# Os02g0736400, dihydropyrimidine dehydrogenase (NADP(+)) in Oryza sativa [Q6Z744]

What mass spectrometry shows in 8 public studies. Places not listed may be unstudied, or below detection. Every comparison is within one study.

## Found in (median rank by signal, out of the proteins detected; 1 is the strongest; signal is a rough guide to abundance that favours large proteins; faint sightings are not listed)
shoot (Oryza sativa with Rhizoctonia solani) | no. 350 of 4300 (1 study)
seedling | no. 420 of 4200 (1 study)
seed | no. 530 of 6000 (1 study)
shoot | no. 500 of 4300 (1 study)
leaf | no. 760 of 7700 (4 studies, 450 to 820)
cultured cells | no. 1400 of 1900 (1 study)

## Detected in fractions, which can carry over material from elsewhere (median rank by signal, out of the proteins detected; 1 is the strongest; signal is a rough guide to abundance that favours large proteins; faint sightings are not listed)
mature grain, starch granules | no. 350 of 1200 (1 study)

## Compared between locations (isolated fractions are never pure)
Oryza sativa | seed vs leaf | 1.9-fold higher (n=3)